# ACVR2A, Activin receptor type-2A, Homo sapiens

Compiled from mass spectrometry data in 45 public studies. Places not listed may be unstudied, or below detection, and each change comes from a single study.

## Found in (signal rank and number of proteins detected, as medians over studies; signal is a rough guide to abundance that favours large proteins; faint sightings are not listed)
- iPSC-derived dopaminergic neurons; no. 1800 of 8800 (1 study)
- COR-L24 cells; no. 2700 of 8500 (1 study)
- iPSC-derived neural cells; no. 3100 of 8300 (1 study)
- iPSC-derived cortical neurons; no. 2500 of 4600 (1 study)
- induced neurons; no. 4200 of 8000 (2 studies, 4100 to 4200)
- THP-1 macrophages; no. 4000 of 7100 (1 study)
- THP-1 macrophages (Homo sapiens with Vaccinia virus); no. 4000 of 7200 (1 study)
- iPSC-derived neurons; no. 4000 of 6900 (3 studies, 4000 to 4900)
- cerebral organoids; no. 4200 of 6800 (3 studies, 4000 to 5100)
- prefrontal cortex; no. 4900 of 8500 (1 study)
- LM2 cells; no. 5000 of 7400 (1 study)
- HAP1 cells; no. 5700 of 8500 (2 studies, 5100 to 6400)
- iPSC-derived cardiomyocytes; no. 7100 of 11000 (1 study)
- Huh7 cells; no. 7600 of 11000 (1 study)

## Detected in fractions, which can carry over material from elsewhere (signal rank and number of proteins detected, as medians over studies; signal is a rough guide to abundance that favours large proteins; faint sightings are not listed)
- HaCaT cells, cell surface; no. 300 of 1100 (1 study)
- HEK293T cells, lysosomes; no. 460 of 2600 (1 study)
- HEK293T cells, extracellular vesicles; no. 520 of 2500 (1 study)

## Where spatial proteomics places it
- plasma membrane; HCC827 cells, HEK293 cells
- cytosol (UniProt gives cell membrane); SGBS preadipocytes

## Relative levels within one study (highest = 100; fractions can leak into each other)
- HCC1419 cells 100, BT-20 cells 63, SUM149PT cells 54, CAL-51 cells 48, down to HCC1143 cells 28
- BT-549 cells 100, HCC2157 cells 79, MDA-MB-231 cells 66, HCC1599 cells 65, down to MDA-MB-468 cells 56
- COR-L24 cells 100, SU.86.86 cells 2, TT cells 2

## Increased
- human A431 epidermoid carcinoma cells; gefitinib (48 h) vs untreated, both with control siRNA: 1.4× (n=3)
- 10-week cortical organoids differentiated from human induced pluripotent stem cells vs human induced pluripotent stem cells (UCLiOO017-A-1 line); cortical organoids (IDMA medium) vs undifferentiated iPSCs: quantified only in IDMA organoid (n=3)
- 10-week cortical organoids differentiated from human induced pluripotent stem cells vs human induced pluripotent stem cells (UCLiOO017-A-1 line); cortical organoids (BrainPhys medium) vs undifferentiated iPSCs: quantified only in BrainPhys organoid (n=3)
- cultured human cells; covalent PIN1 inhibitor CL41 vs DMSO: 1.4× (n=2)
- cultured human cells; covalent PIN1 inhibitor CL71 vs DMSO: 1.4× (n=2)
- cultured human cells (FamC set); Torin plus ATR inhibitor vs Torin alone: 2× (n=4)
- cultured human cells (FamB set); Torin plus ATR inhibitor vs Torin alone: 2.5× (n=4)
- cultured human cells; FBL knockdown vs scrambled control, 96 h: 1.3× (n=3)
- human neural stem cells differentiated in culture for 14 days vs human neural stem cells in culture; 14 days of differentiation (PBS) vs undifferentiated: 2× (n=3)
- lysosomes purified from human HEK293T cells; LYSET knockout vs wild type: 4.9× (n=3)
- human HT-1080 fibrosarcoma cells; RSL3 vs vehicle (DMSO): 1.7× (n=3)
- human Huh7 hepatoma cells; 10 mM FAC vs untreated: 2.2× (n=4)
- human Huh7 hepatoma cells; 1 mM FAC with copper vs untreated: 1.6× (n=4)
- human Huh7 hepatoma cells; 10 mM FAC with copper vs untreated: 2.2× (n=4)
- proliferative early-passage human IMR90 lung fibroblasts; serum starvation (0.01% FBS, 1 day) vs complete medium: 1.6× (n=3)
- human hiPSC-derived Ngn2-induced neurons vs human hiPSCs; Ngn2-induced neurons (18 days) vs hiPSCs: 11× (n=2)
- human iPSC-derived cells carrying doxycycline-inducible NGN2, cultured feeder-free; day 7 of neuronal induction vs undifferentiated iPSCs: 6.2× (n=3)
- human iPSC-derived cells carrying doxycycline-inducible NGN2, cultured feeder-free; day 14 of neuronal induction vs undifferentiated iPSCs: 7.4× (n=3)
- human KOLF2.1J iPSCs differentiated into neurons in culture; day 10 of neuronal differentiation vs undifferentiated iPSCs: 1.7× (n=5)
- human KOLF2.1J iPSCs differentiated into neurons in culture; day 14 of neuronal differentiation vs undifferentiated iPSCs: 2× (n=5)
- human KOLF2.1J iPSCs differentiated into neurons in culture; day 21 of neuronal differentiation vs undifferentiated iPSCs: 2.6× (n=5)
- human KOLF2.1J iPSCs differentiated into neurons in culture; day 28 of neuronal differentiation vs undifferentiated iPSCs: 2.4× (n=5)
- human Ff-I01 iPSCs differentiated into hepatocyte-like cells in 2D culture; day 13 of differentiation vs day 0 iPSCs: 1.9× (n=3)
- human ReNcell neural stem cells differentiated into neurons; day 3 vs day 0 of neuronal induction, 2D culture: 1.8× (n=2)
- human ReNcell neural stem cells differentiated into neurons; day 8 vs day 0 of neuronal induction, 2D culture: 2.5× (n=2)
- human ReNcell neural stem cells differentiated into neurons; day 3 vs day 0 of neuronal induction, 3D culture: 2.2× (n=2)
- human ReNcell neural stem cells differentiated into neurons; day 8 vs day 0 of neuronal induction, 3D culture: 2.5× (n=2)
- human ReNcell neural stem cells differentiated into neurons; day 18 vs day 0 of neuronal induction, 3D culture: 2.3× (n=2)
- human SH-SY5Y neuroblastoma cells; differentiation for 10 days vs undifferentiated, wild type: quantified only in WT differentiated 10 (n=3)

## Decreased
- extracellular vesicles from human HEK-293T cells; TSPAN2 overexpression vs CD63 overexpression: 1.8× (n=3)
- human HEK293T cells; dTAGV-1 (10 µM, 24 h) vs DMSO in K19-FKBP12(F36V)-expressing cells: 1.7× (n=3)
- proliferative early-passage human IMR90 lung fibroblasts; DMAG-17 (3 days) vs untreated: quantified only in untreated (n=3)
- small extracellular vesicles from the supernatant of human iPSC-derived astrocytes; TNFα and IL-1β stimulation (14 days) vs unstimulated: 2.1× (n=5)

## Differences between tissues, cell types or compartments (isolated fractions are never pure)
- extracellular vesicles from human MDA-MB-231 breast cancer cells; MoVes vs small EVs: 2× lower (n=3)

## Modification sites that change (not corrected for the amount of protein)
- S184 phosphorylation (P27037): human cardiac myocytes (HCM) in culture; 10% serum (10 min) vs untreated: 1.8× lower (n=4)